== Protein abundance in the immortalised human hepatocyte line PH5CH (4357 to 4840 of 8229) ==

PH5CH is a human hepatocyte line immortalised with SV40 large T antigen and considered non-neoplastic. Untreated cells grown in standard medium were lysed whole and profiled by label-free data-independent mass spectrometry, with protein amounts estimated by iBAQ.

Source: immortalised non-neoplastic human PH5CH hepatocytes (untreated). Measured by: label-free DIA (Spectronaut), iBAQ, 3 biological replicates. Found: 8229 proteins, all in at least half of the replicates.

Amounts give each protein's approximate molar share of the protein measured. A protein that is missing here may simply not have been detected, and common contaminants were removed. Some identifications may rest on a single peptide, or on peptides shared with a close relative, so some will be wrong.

gene	protein_name	share (ppm)	seen_in
TNFAIP2	Tumor necrosis factor alpha-induced protein 2	7.2	3/3
QRSL1	Glutamyl-tRNA(Gln) amidotransferase subunit A, mitochondrial	7.2	3/3
FRA10AC1	Protein FRA10AC1	7.2	3/3
MET	Hepatocyte growth factor receptor	7.2	3/3
PNKP	Bifunctional polynucleotide phosphatase/kinase	7.2	3/3
CENPU	Centromere protein U	7.1	3/3
SDAD1	Protein SDA1 homolog	7.1	3/3
TIMMDC1	Complex I assembly factor TIMMDC1, mitochondrial	7.1	3/3
SLC7A6	Y+L amino acid transporter 2	7.1	3/3
ETS1	Protein C-ets-1	7.1	3/3
TOM1L1	TOM1-like protein 1	7.1	3/3
TMEM63A	Mechanosensitive cation channel TMEM63A	7.1	3/3
SCPEP1	Retinoid-inducible serine carboxypeptidase	7.1	3/3
CMTM6	CKLF-like MARVEL transmembrane domain-containing protein 6	7.1	3/3
FANCI	Fanconi anemia group I protein	7.1	3/3
ARIH1	E3 ubiquitin-protein ligase ARIH1	7.1	3/3
RHBDF1	Inactive rhomboid protein 1	7.1	3/3
TCF12	Transcription factor 12	7.1	3/3
EEFSEC	Selenocysteine-specific elongation factor	7.1	3/3
TRIP4	Activating signal cointegrator 1	7.1	3/3
AKAP1	A-kinase anchor protein 1, mitochondrial	7.1	3/3
ANAPC1	Anaphase-promoting complex subunit 1	7	3/3
FZD7	Frizzled-7	7	3/3
PCOLCE	Procollagen C-endopeptidase enhancer 1	7	2/3
IFT74	Intraflagellar transport protein 74 homolog	7	3/3
SELENOF	Selenoprotein F	7	3/3
LRBA	Lipopolysaccharide-responsive and beige-like anchor protein	7	3/3
MBNL2	Muscleblind-like protein 2	7	3/3
SDHAF2	Succinate dehydrogenase assembly factor 2, mitochondrial	7	3/3
SP1	Transcription factor Sp1	7	3/3
SPICE1	Spindle and centriole-associated protein 1	7	3/3
ERF	ETS domain-containing transcription factor ERF	7	3/3
BCL2L12	Bcl-2-like protein 12	7	3/3
YIPF6	Protein YIPF6	7	3/3
BRD2	Bromodomain-containing protein 2	7	3/3
CLASP2	CLIP-associating protein 2	7	3/3
CEMIP2	Cell surface hyaluronidase CEMIP2	7	3/3
PTPRF	Receptor-type tyrosine-protein phosphatase F	7	3/3
HPS6	BLOC-2 complex member HPS6	7	3/3
KIF3A	Kinesin-like protein KIF3A	7	3/3
HAUS1	HAUS augmin-like complex subunit 1	7	3/3
POLR3D	DNA-directed RNA polymerase III subunit RPC4	6.9	3/3
STK25	Serine/threonine-protein kinase 25	6.9	3/3
ARHGEF16	Rho guanine nucleotide exchange factor 16	6.9	3/3
EGLN1	Egl nine homolog 1	6.9	3/3
TRMT11	tRNA (guanine(10)-N(2))-methyltransferase TRMT11	6.9	3/3
NUP188	Nucleoporin NUP188	6.9	3/3
COL4A2	Collagen alpha-2(IV) chain	6.9	3/3
PUM2	Pumilio homolog 2	6.9	3/3
CMBL	Carboxymethylenebutenolidase homolog	6.9	3/3
VPS11	Vacuolar protein sorting-associated protein 11 homolog	6.9	3/3
GCFC2	Intron Large complex component GCFC2	6.9	3/3
LYSMD2	LysM and putative peptidoglycan-binding domain-containing protein 2	6.9	3/3
RHOT1	Mitochondrial Rho GTPase 1	6.9	3/3
MTOR	Serine/threonine-protein kinase mTOR	6.9	3/3
TNS1	Tensin-1	6.9	3/3
HIRIP3	HIRA-interacting protein 3	6.9	3/3
POSTN	Periostin	6.9	3/3
MED19	Mediator of RNA polymerase II transcription subunit 19	6.9	3/3
CEBPE	CCAAT/enhancer-binding protein epsilon	6.9	3/3
MAGEA6	Melanoma-associated antigen 6	6.9	2/3
CTU2	Cytoplasmic tRNA 2-thiolation protein 2	6.9	3/3
USP16	Ubiquitin carboxyl-terminal hydrolase 16	6.9	3/3
HEATR3	HEAT repeat-containing protein 3	6.9	3/3
UBE2E1	Ubiquitin-conjugating enzyme E2 E1	6.9	3/3
TPRG1L	Tumor protein p63-regulated gene 1-like protein	6.9	3/3
RPUSD2	Pseudouridylate synthase RPUSD2	6.9	3/3
KIF13B	Kinesin-like protein KIF13B	6.9	3/3
TBC1D17	TBC1 domain family member 17	6.8	3/3
TRUB2	Pseudouridylate synthase TRUB2, mitochondrial	6.8	3/3
RAB33B	Ras-related protein Rab-33B	6.8	3/3
ZWILCH	Protein zwilch homolog	6.8	3/3
DPCD	Protein DPCD	6.8	3/3
NPTN	Neuroplastin	6.8	3/3
COG8	Conserved oligomeric Golgi complex subunit 8	6.8	3/3
ASCC1	Activating signal cointegrator 1 complex subunit 1	6.8	3/3
EHHADH	Peroxisomal bifunctional enzyme	6.8	3/3
ZNF579	Zinc finger protein 579	6.8	3/3
ATL1	Atlastin-1	6.8	3/3
POLR3A	DNA-directed RNA polymerase III subunit RPC1	6.8	3/3
ASAH1	Acid ceramidase	6.8	3/3
CCDC51	Mitochondrial potassium channel	6.8	3/3
C1orf50	Uncharacterized protein C1orf50	6.8	3/3
PTAR1	Protein prenyltransferase alpha subunit repeat-containing protein 1	6.8	3/3
IQGAP3	Ras GTPase-activating-like protein IQGAP3	6.8	3/3
COMMD4	COMM domain-containing protein 4	6.8	3/3
ZCCHC3	Zinc finger CCHC domain-containing protein 3	6.8	3/3
FDX1	Adrenodoxin, mitochondrial	6.8	3/3
INTS8	Integrator complex subunit 8	6.8	3/3
EVA1A	Protein eva-1 homolog A	6.8	3/3
SORT1	Sortilin	6.8	3/3
PPIP5K2	Inositol hexakisphosphate and diphosphoinositol-pentakisphosphate kinase 2	6.8	3/3
RPTOR	Regulatory-associated protein of mTOR	6.8	3/3
HAUS6	HAUS augmin-like complex subunit 6	6.8	3/3
SLC44A2	Choline transporter-like protein 2	6.8	3/3
MED24	Mediator of RNA polymerase II transcription subunit 24	6.7	3/3
PRPF39	Pre-mRNA-processing factor 39	6.7	3/3
SLC25A18	Mitochondrial glutamate carrier 2	6.7	3/3
AUH	Methylglutaconyl-CoA hydratase, mitochondrial	6.7	3/3
PEX5	Peroxisomal targeting signal 1 receptor	6.7	3/3
MRPL42	Large ribosomal subunit protein mL42	6.7	3/3
HINT3	Adenosine 5'-monophosphoramidase HINT3	6.7	3/3
KIF3B	Kinesin-like protein KIF3B	6.7	3/3
MORC3	MORC family CW-type zinc finger protein 3	6.7	3/3
DENND1A	DENN domain-containing protein 1A	6.7	3/3
PDCD2	Programmed cell death protein 2	6.7	3/3
XXYLT1	Xyloside xylosyltransferase 1	6.7	3/3
AURKAIP1	Small ribosomal subunit protein mS38	6.7	3/3
PPL	Periplakin	6.7	3/3
Mgu	Uroporphyrinogen-III synthase	6.7	3/3
FNBP1L	Formin-binding protein 1-like	6.7	3/3
IPO8	Importin-8	6.7	3/3
YIF1A	Protein YIF1A	6.7	3/3
DPY19L1	Protein C-mannosyl-transferase DPY19L1	6.7	3/3
KLHDC4	Kelch domain-containing protein 4	6.7	3/3
MAPRE3	Microtubule-associated protein RP/EB family member 3	6.7	3/3
RBMX2	RNA-binding motif protein, X-linked 2	6.6	3/3
WDR76	WD repeat-containing protein 76	6.6	3/3
GUF1	Translation factor GUF1, mitochondrial	6.6	3/3
SPINDOC	Spindlin interactor and repressor of chromatin-binding protein	6.6	3/3
FAM210A	Protein FAM210A	6.6	3/3
CAAP1	Caspase activity and apoptosis inhibitor 1	6.6	3/3
UBE2W	Ubiquitin-conjugating enzyme E2 W	6.6	3/3
POTEJ	POTE ankyrin domain family member J	6.6	3/3
ABCB7	Iron-sulfur clusters transporter ABCB7, mitochondrial	6.6	3/3
C1GALT1	Glycoprotein-N-acetylgalactosamine 3-beta-galactosyltransferase 1	6.6	3/3
CNNM3	Metal transporter CNNM3	6.6	3/3
MSTO1	Protein misato homolog 1	6.6	3/3
FCF1	rRNA-processing protein FCF1 homolog	6.6	3/3
BCAR3	Breast cancer anti-estrogen resistance protein 3	6.6	3/3
TGOLN2	Trans-Golgi network integral membrane protein 2	6.5	3/3
PTPMT1	Phosphatidylglycerophosphatase and protein-tyrosine phosphatase 1	6.5	3/3
AKT1	RAC-alpha serine/threonine-protein kinase	6.5	3/3
NARS2	Asparaginyl-tRNA synthetase	6.5	3/3
ACOX3	Peroxisomal acyl-coenzyme A oxidase 3	6.5	3/3
SPAG1	Sperm-associated antigen 1	6.5	3/3
XRN1	5'-3' exoribonuclease 1	6.5	3/3
NR2F1	COUP transcription factor 1	6.5	3/3
NMT2	Glycylpeptide N-tetradecanoyltransferase 2	6.5	3/3
SUOX	Sulfite oxidase, mitochondrial	6.5	3/3
OSBPL3	Oxysterol-binding protein-related protein 3	6.5	3/3
ANAPC5	Anaphase-promoting complex subunit 5	6.5	3/3
GPHN	Gephyrin	6.5	3/3
KLF16	Krueppel-like factor 16	6.5	3/3
ITPK1	Inositol-tetrakisphosphate 1-kinase	6.5	3/3
DDX43	Probable ATP-dependent RNA helicase DDX43	6.5	3/3
LIMD1	LIM domain-containing protein 1	6.5	3/3
ASMTL	Probable bifunctional dTTP/UTP pyrophosphatase/methyltransferase protein	6.5	3/3
KIF15	Kinesin-like protein KIF15	6.5	3/3
PTDSS1	Phosphatidylserine synthase 1	6.5	3/3
VMP1	Vacuole membrane protein 1	6.5	3/3
MTA1	Metastasis-associated protein MTA1	6.4	3/3
COQ9	Ubiquinone biosynthesis protein COQ9, mitochondrial	6.4	3/3
TYW5	tRNA wybutosine-synthesizing protein 5	6.4	3/3
MCL1	Induced myeloid leukemia cell differentiation protein Mcl-1	6.4	3/3
GATB	Glutamyl-tRNA(Gln) amidotransferase subunit B, mitochondrial	6.4	3/3
ITM2C	Integral membrane protein 2C	6.4	3/3
MAPK1IP1L	MAPK-interacting and spindle-stabilizing protein-like	6.4	3/3
LMF2	Lipase maturation factor 2	6.4	3/3
CWC25	Pre-mRNA-splicing factor CWC25 homolog	6.4	3/3
FBXL12	F-box/LRR-repeat protein 12	6.4	3/3
CARMIL1	F-actin-uncapping protein LRRC16A	6.4	3/3
UBE2D3	Ubiquitin-conjugating enzyme E2 D3	6.4	3/3
PARP4	Protein mono-ADP-ribosyltransferase PARP4	6.4	3/3
CLIP2	CAP-Gly domain-containing linker protein 2	6.4	3/3
DTNBP1	Dysbindin	6.4	3/3
RPS6KB1	Ribosomal protein S6 kinase beta-1	6.4	3/3
MOSPD2	Motile sperm domain-containing protein 2	6.4	3/3
ISCA1	Iron-sulfur cluster assembly 1 homolog, mitochondrial	6.4	3/3
RAD1	Cell cycle checkpoint protein RAD1	6.3	3/3
MICALL1	MICAL-like protein 1	6.3	3/3
TRAPPC8	Trafficking protein particle complex subunit 8	6.3	3/3
ETNPPL	Ethanolamine-phosphate phospho-lyase	6.3	3/3
NT5DC3	5'-nucleotidase domain-containing protein 3	6.3	3/3
UEVLD	Ubiquitin-conjugating enzyme E2 variant 3	6.3	3/3
HDAC3	Histone deacetylase 3	6.3	3/3
PARG	Poly(ADP-ribose) glycohydrolase	6.3	3/3
ZMAT2	Zinc finger matrin-type protein 2	6.3	3/3
SKIC3	Superkiller complex protein 3	6.3	3/3
MOCOS	Molybdenum cofactor sulfurase	6.3	3/3
CDC42BPB	Serine/threonine-protein kinase MRCK beta	6.3	3/3
TWSG1	Twisted gastrulation protein homolog 1	6.3	3/3
ALG12	Dol-P-Man:Man(7)GlcNAc(2)-PP-Dol alpha-1,6-mannosyltransferase	6.3	3/3
APIP	Methylthioribulose-1-phosphate dehydratase	6.3	3/3
PANK4	4'-phosphopantetheine phosphatase	6.3	3/3
KIFC3	Kinesin-like protein KIFC3	6.3	3/3
NLRP2	NACHT, LRR and PYD domains-containing protein 2	6.3	3/3
RBM33	RNA-binding protein 33	6.3	3/3
DNAJA4	DnaJ homolog subfamily A member 4	6.3	3/3
EPPK1	Epiplakin	6.3	3/3
TRIM47	E3 ubiquitin-protein ligase TRIM47	6.3	3/3
TAB2	TGF-beta-activated kinase 1 and MAP3K7-binding protein 2	6.3	3/3
PAAF1	Proteasomal ATPase-associated factor 1	6.3	3/3
POGLUT2	Protein O-glucosyltransferase 2	6.3	3/3
RELCH	RAB11-binding protein RELCH	6.3	3/3
CDC45	Cell division control protein 45 homolog	6.3	3/3
NCBP2AS2	Protein NCBP2AS2	6.2	3/3
SCRN3	Secernin-3	6.2	3/3
GFER	FAD-linked sulfhydryl oxidase ALR	6.2	3/3
ANKZF1	tRNA endonuclease ANKZF1	6.2	3/3
UXS1	UDP-glucuronic acid decarboxylase 1	6.2	3/3
AFF4	AF4/FMR2 family member 4	6.2	3/3
RND3	Rho-related GTP-binding protein RhoE	6.2	3/3
TNPO2	Transportin-2	6.2	3/3
TMBIM1	Protein lifeguard 3	6.2	3/3
LSR	Lipolysis-stimulated lipoprotein receptor	6.2	3/3
COG6	Conserved oligomeric Golgi complex subunit 6	6.2	3/3
BTAF1	TATA-binding protein-associated factor 172	6.2	3/3
FBXW11	F-box/WD repeat-containing protein 11	6.2	3/3
KAT7	Histone acetyltransferase KAT7	6.2	3/3
CHML	Rab proteins geranylgeranyltransferase component A 2	6.2	3/3
EML3	Echinoderm microtubule-associated protein-like 3	6.2	3/3
SEL1L	Protein sel-1 homolog 1	6.2	3/3
AP4S1	AP-4 complex subunit sigma-1	6.2	3/3
PXDN	Peroxidasin homolog	6.2	3/3
BCR	Breakpoint cluster region protein	6.1	3/3
SNIP1	Smad nuclear-interacting protein 1	6.1	3/3
SVIP	Small VCP/p97-interacting protein	6.1	3/3
RBBP6	E3 ubiquitin-protein ligase RBBP6	6.1	3/3
ELP4	Elongator complex protein 4	6.1	3/3
LIN28A	Protein lin-28 homolog A	6.1	3/3
P3H3	Prolyl 3-hydroxylase 3	6.1	3/3
GTPBP3	5-taurinomethyluridine-[tRNA] synthase subunit GTPB3, mitochondrial	6.1	3/3
EPN2	Epsin-2	6.1	3/3
RAB27B	Ras-related protein Rab-27B	6.1	3/3
RAB6C	Ras-related protein Rab-6C	6.1	3/3
TRMT1L	tRNA (guanine(27)-N(2))-dimethyltransferase	6.1	3/3
RSBN1L	Lysine-specific demethylase RSBN1L	6.1	3/3
PARP2	Poly [ADP-ribose] polymerase 2	6.1	3/3
TRAPPC6B	Trafficking protein particle complex subunit 6B	6.1	3/3
MTMR2	Phosphatidylinositol-3,5-bisphosphate 3-phosphatase MTMR2	6.1	3/3
MON2	Protein MON2 homolog	6.1	3/3
RNF113A	E3 ubiquitin-protein ligase RNF113A	6.1	3/3
MED30	Mediator of RNA polymerase II transcription subunit 30	6.1	3/3
TADA3	Transcriptional adapter 3	6.1	3/3
PPP2CA	Serine/threonine-protein phosphatase 2A catalytic subunit alpha isoform	6.1	3/3
COL6A1	Collagen alpha-1(VI) chain	6.1	3/3
MTG1	Mitochondrial ribosome-associated GTPase 1	6.1	3/3
SDC2	Syndecan-2	6.1	3/3
RELL1	RELT-like protein 1	6.1	3/3
STAG1	Cohesin subunit SA-1	6	3/3
TMEM263	Transmembrane protein 263	6	3/3
ABCC1	Multidrug resistance-associated protein 1	6	3/3
MPP2	MAGUK p55 subfamily member 2	6	3/3
CYB561D2	Transmembrane reductase CYB561D2	6	3/3
COL12A1	Collagen alpha-1(XII) chain	6	3/3
SMARCD3	SWI/SNF-related matrix-associated actin-dependent regulator of chromatin subfamily D member 3	6	3/3
STARD3NL	STARD3 N-terminal-like protein	6	3/3
CBLL1	E3 ubiquitin-protein ligase Hakai	6	3/3
TAF4B	Transcription initiation factor TFIID subunit 4B	6	2/3
MTRR	Methionine synthase reductase	6	3/3
FAM83H	Protein FAM83H	6	3/3
CD276	CD276 antigen	6	3/3
ZNF24	Zinc finger protein 24	6	3/3
RPF1	Ribosome production factor 1	6	3/3
TBC1D23	TBC1 domain family member 23	6	3/3
TLE5	TLE family member 5	6	3/3
ELP2	Elongator complex protein 2	6	3/3
UBIAD1	UbiA prenyltransferase domain-containing protein 1	6	3/3
PACC1	Proton-activated chloride channel	6	3/3
PRKAB1	5'-AMP-activated protein kinase subunit beta-1	6	3/3
PARL	Presenilin-associated rhomboid-like protein, mitochondrial	6	3/3
AP3S2	AP-3 complex subunit sigma-2	6	3/3
ASCC3	Activating signal cointegrator 1 complex subunit 3	6	3/3
CDH6	Cadherin-6	5.9	3/3
GCC2	GRIP and coiled-coil domain-containing protein 2	5.9	3/3
MICAL2	[F-actin]-monooxygenase MICAL2	5.9	3/3
RIOX1	Ribosomal oxygenase 1	5.9	3/3
IRS2	Insulin receptor substrate 2	5.9	3/3
DNAH8	Dynein axonemal heavy chain 8	5.9	3/3
TAF9B	Transcription initiation factor TFIID subunit 9B	5.9	3/3
B4GALT1	Beta-1,4-galactosyltransferase 1	5.9	3/3
ALKBH3	Alpha-ketoglutarate-dependent dioxygenase alkB homolog 3	5.9	3/3
MALSU1	Mitochondrial assembly of ribosomal large subunit protein 1	5.9	3/3
EPB41L1	Band 4.1-like protein 1	5.9	3/3
MAN2A1	Alpha-mannosidase 2	5.9	3/3
CDS2	Phosphatidate cytidylyltransferase 2	5.9	3/3
SMARCAD1	SWI/SNF-related matrix-associated actin-dependent regulator of chromatin subfamily A containing DEAD/H box 1	5.9	3/3
GHDC	GH3 domain-containing protein	5.9	3/3
UCKL1	Uridine-cytidine kinase-like 1	5.9	3/3
OPA3	Optic atrophy 3 protein	5.9	3/3
PIGU	GPI-anchor transamidase component PIGU	5.9	3/3
TPRN	Taperin	5.9	3/3
SOWAHC	Ankyrin repeat domain-containing protein SOWAHC	5.9	3/3
MAPK8	Mitogen-activated protein kinase 8	5.9	3/3
INPP1	Inositol polyphosphate 1-phosphatase	5.9	3/3
C4orf36	Uncharacterized protein C4orf36	5.8	3/3
BBS1	BBSome complex member BBS1	5.8	3/3
TIMM17A	Mitochondrial import inner membrane translocase subunit Tim17-A	5.8	3/3
ZGPAT	Zinc finger CCCH-type with G patch domain-containing protein	5.8	3/3
RASA3	Ras GTPase-activating protein 3	5.8	3/3
VAMP4	Vesicle-associated membrane protein 4	5.8	3/3
NFKBIE	NF-kappa-B inhibitor epsilon	5.8	3/3
C17orf75	Protein Njmu-R1	5.8	3/3
INTS5	Integrator complex subunit 5	5.8	3/3
TBC1D24	TBC1 domain family member 24	5.8	3/3
KMT2A	Histone-lysine N-methyltransferase 2A	5.8	3/3
GRB10	Growth factor receptor-bound protein 10	5.8	3/3
HAUS2	HAUS augmin-like complex subunit 2	5.8	3/3
TRIM24	Transcription intermediary factor 1-alpha	5.8	3/3
FSD1	Fibronectin type III and SPRY domain-containing protein 1	5.8	3/3
ATP2B4	Plasma membrane calcium-transporting ATPase 4	5.8	3/3
FAIM	Fas apoptotic inhibitory molecule 1	5.8	3/3
WASHC4	WASH complex subunit 4	5.8	3/3
OSBPL2	Oxysterol-binding protein-related protein 2	5.8	3/3
CRCP	DNA-directed RNA polymerase III subunit RPC9	5.8	3/3
YTHDC2	3'-5' RNA helicase YTHDC2	5.8	3/3
VAC14	Protein VAC14 homolog	5.8	3/3
DPH5	Diphthine methyl ester synthase	5.8	3/3
DICER1	Endoribonuclease Dicer	5.8	3/3
SERPINA3	Alpha-1-antichymotrypsin	5.8	3/3
MEF2B	Myocyte-specific enhancer factor 2B	5.8	3/3
CPNE2	Copine-2	5.8	3/3
GTSE1	G2 and S phase-expressed protein 1	5.8	3/3
CASC3	Protein CASC3	5.8	3/3
LRCH3	DISP complex protein LRCH3	5.8	3/3
KIF14	Kinesin-like protein KIF14	5.8	3/3
SGF29	SAGA-associated factor 29	5.8	3/3
RRM2B	Ribonucleoside-diphosphate reductase subunit M2 B	5.7	3/3
CEP97	Centrosomal protein of 97 kDa	5.7	3/3
PFKFB3	6-phosphofructo-2-kinase/fructose-2,6-bisphosphatase 3	5.7	3/3
BCKDK	Branched-chain alpha-ketoacid dehydrogenase kinase	5.7	3/3
PPTC7	Protein phosphatase PTC7 homolog	5.7	3/3
REEP3	Receptor expression-enhancing protein 3	5.7	3/3
ARL15	ADP-ribosylation factor-like protein 15	5.7	3/3
C12orf57	Protein C10	5.7	3/3
TRIM33	E3 ubiquitin-protein ligase TRIM33	5.7	3/3
WIZ	Protein Wiz	5.7	3/3
ZFAND5	AN1-type zinc finger protein 5	5.7	3/3
FIGNL1	Fidgetin-like protein 1	5.7	3/3
TFCP2	Alpha-globin transcription factor CP2	5.7	3/3
TMEM201	Transmembrane protein 201	5.7	3/3
OS9	Protein OS-9	5.7	3/3
STK17A	Serine/threonine-protein kinase 17A	5.7	3/3
IRAK1	Interleukin-1 receptor-associated kinase 1	5.7	3/3
TAF6	Transcription initiation factor TFIID subunit 6	5.7	3/3
MB21D2	Nucleotidyltransferase MB21D2	5.7	3/3
MLH1	DNA mismatch repair protein Mlh1	5.7	3/3
LRCH4	Leucine-rich repeat and calponin homology domain-containing protein 4	5.7	3/3
GOLGA4	Golgin subfamily A member 4	5.7	3/3
EXOC6	Exocyst complex component 6	5.7	3/3
ACYP2	Acylphosphatase-2	5.7	3/3
RNF214	RING finger protein 214	5.6	3/3
SIRT1	NAD-dependent protein deacetylase sirtuin-1	5.6	3/3
INTS10	Integrator complex subunit 10	5.6	3/3
PLGRKT	Plasminogen receptor (KT)	5.6	3/3
FOXK2	Forkhead box protein K2	5.6	3/3
NCAPD3	Condensin-2 complex subunit D3	5.6	3/3
EIF5A2	Eukaryotic translation initiation factor 5A-2	5.6	3/3
RSF1	Remodeling and spacing factor 1	5.6	3/3
RANBP10	Ran-binding protein 10	5.6	3/3
DSCC1	Sister chromatid cohesion protein DCC1	5.6	3/3
TRIP11	Thyroid receptor-interacting protein 11	5.6	3/3
CDKN2AIPNL	CDKN2AIP N-terminal-like protein	5.6	3/3
NT5E	5'-nucleotidase	5.6	3/3
PSME4	Proteasome activator complex subunit 4	5.6	3/3
MED18	Mediator of RNA polymerase II transcription subunit 18	5.6	3/3
FMN2	Formin-2	5.6	3/3
RUNX1	Runt-related transcription factor 1	5.6	3/3
SYS1	Protein SYS1 homolog	5.6	3/3
VTI1A	Vesicle transport through interaction with t-SNAREs homolog 1A	5.6	3/3
OGG1	N-glycosylase/DNA lyase	5.6	2/3
RBP1	Retinol-binding protein 1	5.6	3/3
GET1	Guided entry of tail-anchored proteins factor 1	5.6	3/3
TBC1D22A	TBC1 domain family member 22A	5.6	3/3
POLB	DNA polymerase beta	5.6	3/3
CENPF	Centromere protein F	5.6	3/3
LPCAT1	Lysophosphatidylcholine acyltransferase 1	5.6	3/3
ATRX	Transcriptional regulator ATRX	5.6	3/3
LDLR	Low-density lipoprotein receptor	5.6	3/3
SLC12A4	Solute carrier family 12 member 4	5.6	3/3
ZC3H7A	Zinc finger CCCH domain-containing protein 7A	5.6	3/3
FUCA2	Plasma alpha-L-fucosidase	5.6	3/3
CCDC102A	Coiled-coil domain-containing protein 102A	5.6	3/3
RIOX2	Ribosomal oxygenase 2	5.5	3/3
BOLA1	BolA-like protein 1	5.5	3/3
RBM6	RNA-binding protein 6	5.5	3/3
GGA3	ADP-ribosylation factor-binding protein GGA3	5.5	3/3
TAP2	Antigen peptide transporter 2	5.5	3/3
SYDE1	Rho GTPase-activating protein SYDE1	5.5	3/3
MLLT1	Protein ENL	5.5	3/3
RHPN2	Rhophilin-2	5.5	3/3
BRD9	Bromodomain-containing protein 9	5.5	3/3
TDRKH	Tudor and KH domain-containing protein	5.5	3/3
GNB1L	Guanine nucleotide-binding protein subunit beta-like protein 1	5.5	3/3
KATNB1	Katanin p80 WD40 repeat-containing subunit B1	5.5	3/3
IFT22	Intraflagellar transport protein 22 homolog	5.5	3/3
CYP20A1	Cytochrome P450 20A1	5.5	3/3
TRMT2A	tRNA (uracil-5-)-methyltransferase homolog A	5.5	3/3
MIER1	Mesoderm induction early response protein 1	5.5	3/3
TTL	Tubulin--tyrosine ligase	5.5	3/3
CDK17	Cyclin-dependent kinase 17	5.5	3/3
ACAD11	Acyl-CoA dehydrogenase family member 11	5.5	3/3
PHIP	PH-interacting protein	5.5	3/3
PCM1	Pericentriolar material 1 protein	5.5	3/3
TARBP2	RISC-loading complex subunit TARBP2	5.5	3/3
MYO9B	Unconventional myosin-IXb	5.5	3/3
ATP2C1	Calcium-transporting ATPase type 2C member 1	5.5	3/3
ERI1	3'-5' exoribonuclease 1	5.5	3/3
GNPAT	Dihydroxyacetone phosphate acyltransferase	5.5	3/3
BTBD2	BTB/POZ domain-containing protein 2	5.5	3/3
TANC1	Protein TANC1	5.5	3/3
CADM4	Cell adhesion molecule 4	5.5	3/3
INTS7	Integrator complex subunit 7	5.5	3/3
TAF15	TATA-binding protein-associated factor 2N	5.5	3/3
RAI1	Retinoic acid-induced protein 1	5.5	3/3
TAF4	Transcription initiation factor TFIID subunit 4	5.5	3/3
RFLNB	Refilin-B	5.4	3/3
RPAP1	RNA polymerase II-associated protein 1	5.4	3/3
EXT1	Exostosin-1	5.4	3/3
BRAP	BRCA1-associated protein	5.4	3/3
RAD51	DNA repair protein RAD51 homolog 1	5.4	3/3
WIPF1	WAS/WASL-interacting protein family member 1	5.4	3/3
RAB31	Ras-related protein Rab-31	5.4	3/3
ELOA	Elongin-A	5.4	3/3
GDE1	Glycerophosphodiester phosphodiesterase 1	5.4	3/3
SP3	Transcription factor Sp3	5.4	3/3
NFIC	Nuclear factor 1 C-type	5.4	3/3
CD81	CD81 antigen	5.4	3/3
SLC67A1	Solute carrier family 67 member A1	5.4	3/3
TNIP1	TNFAIP3-interacting protein 1	5.4	3/3
ARRB1	Beta-arrestin-1	5.4	3/3
AKAP10	A-kinase anchor protein 10, mitochondrial	5.4	3/3
CXXC1	CXXC-type zinc finger protein 1	5.4	3/3
HDAC6	Protein deacetylase HDAC6	5.4	3/3
COQ8A	Atypical kinase COQ8A, mitochondrial	5.4	3/3
KNL1	Outer kinetochore KNL1 complex subunit KNL1	5.4	3/3
OSBPL11	Oxysterol-binding protein-related protein 11	5.4	3/3
SSNA1	Microtubule nucleation factor SSNA1	5.4	3/3
MRTFA	Myocardin-related transcription factor A	5.4	3/3
HTRA2	Serine protease HTRA2, mitochondrial	5.4	3/3
MITD1	MIT domain-containing protein 1	5.4	3/3
FKBP7	Peptidyl-prolyl cis-trans isomerase FKBP7	5.4	3/3
MAP7	Ensconsin	5.4	3/3
PRR11	Proline-rich protein 11	5.4	3/3
TBL1X	F-box-like/WD repeat-containing protein TBL1X	5.4	3/3
WDR91	WD repeat-containing protein 91	5.4	3/3
FAM53C	Protein FAM53C	5.4	3/3
USP24	Ubiquitin carboxyl-terminal hydrolase 24	5.4	3/3
INTS9	Integrator complex subunit 9	5.4	3/3
GIT2	ARF GTPase-activating protein GIT2	5.4	3/3
DNMBP	Dynamin-binding protein	5.3	3/3
EEPD1	Endonuclease/exonuclease/phosphatase family domain-containing protein 1	5.3	3/3
ENOSF1	Mitochondrial enolase superfamily member 1	5.3	3/3
CIZ1	Cip1-interacting zinc finger protein	5.3	3/3
DMAC1	Distal membrane-arm assembly complex protein 1	5.3	3/3
BCAP29	B-cell receptor-associated protein 29	5.3	3/3
NSMCE4A	Non-structural maintenance of chromosomes element 4 homolog A	5.3	3/3
HJURP	Holliday junction recognition protein	5.3	3/3
GLRX	Glutaredoxin-1	5.3	3/3
CHD1	Chromodomain-helicase-DNA-binding protein 1	5.3	3/3
ANO10	Anoctamin-10	5.3	3/3
CETN3	Centrin-3	5.3	3/3
CENPS	Centromere protein S	5.3	3/3
LAMTOR5	Ragulator complex protein LAMTOR5	5.3	3/3
ANKRD17	Ankyrin repeat domain-containing protein 17	5.3	3/3
HTT	Huntingtin	5.3	3/3
ELAVL2	ELAV-like protein 2	5.3	3/3
AFTPH	Aftiphilin	5.3	3/3
SKA2	Spindle and kinetochore-associated protein 2	5.3	3/3
LYN	Tyrosine-protein kinase Lyn	5.3	3/3
ZFP91	E3 ubiquitin-protein ligase ZFP91	5.3	3/3
ERLEC1	Endoplasmic reticulum lectin 1	5.3	3/3
P3H4	Endoplasmic reticulum protein SC65	5.2	3/3
ZFAND1	AN1-type zinc finger protein 1	5.2	3/3
MED16	Mediator of RNA polymerase II transcription subunit 16	5.2	3/3
BUB1	Mitotic checkpoint serine/threonine-protein kinase BUB1	5.2	3/3
MAN2C1	Alpha-mannosidase 2C1	5.2	3/3
DCAF8	DDB1- and CUL4-associated factor 8	5.2	3/3
IGF1R	Insulin-like growth factor 1 receptor	5.2	3/3
PYGO2	Pygopus homolog 2	5.2	3/3
DLGAP4	Disks large-associated protein 4	5.2	3/3
MICAL1	[F-actin]-monooxygenase MICAL1	5.2	3/3
KMT2E	Inactive histone-lysine N-methyltransferase 2E	5.2	3/3
TMEM177	Transmembrane protein 177	5.2	3/3
MSRB3	Methionine-R-sulfoxide reductase B3	5.2	3/3
TRPT1	tRNA 2'-phosphotransferase 1	5.2	3/3
TTF2	Transcription termination factor 2	5.2	3/3
MRPL52	Large ribosomal subunit protein mL52	5.2	3/3
ESPN	Espin	5.2	3/3
TYMP	Thymidine phosphorylase	5.2	3/3
NFIB	Nuclear factor 1 B-type	5.2	3/3
FRYL	Protein furry homolog-like	5.2	3/3
TAF8	Transcription initiation factor TFIID subunit 8	5.2	3/3